**LOC100283841 (Obg-like ATPase 1), Zea mays**

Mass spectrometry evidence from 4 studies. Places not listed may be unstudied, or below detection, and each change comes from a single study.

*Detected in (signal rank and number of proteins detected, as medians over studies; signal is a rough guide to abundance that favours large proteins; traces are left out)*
root	rank 550 of 1200 (3 studies, 400 to 620)
leaf	rank 730 of 1600 (2 studies, 650 to 800)

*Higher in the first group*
leaves of popcorn maize seedlings of the osmotic-tolerant inbred line 1824-2; PEG osmotic stress vs control in tolerant line: 2-fold (n=3)
leaves of popcorn maize seedlings of the osmotic-sensitive inbred line 1877-3; PEG osmotic stress vs control in sensitive line: 3.8-fold (n=3)